## Bos taurus GTPBP4 Nucleolar GTP-binding protein 1

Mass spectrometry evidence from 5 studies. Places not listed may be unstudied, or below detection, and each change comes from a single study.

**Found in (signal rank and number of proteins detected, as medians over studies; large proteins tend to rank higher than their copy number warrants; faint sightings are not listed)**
MDBK cells: rank 800 of 3100 (1 study)
MDBK cells (Bos taurus with Caprine alphaherpesvirus 1): rank 860 of 3100 (1 study)
blastocyst: rank 1000 of 2200 (2 studies, 810 to 1300)
myoblasts: rank 1600 of 4800 (1 study)
granulosa cells: rank 2300 of 4100 (1 study)

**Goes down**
conventional differentiation medium vs undifferentiated myoblasts in myoblast medium [primary bovine myoblast lines derived from skeletal muscle and expanded in culture]: 2-fold (n=2)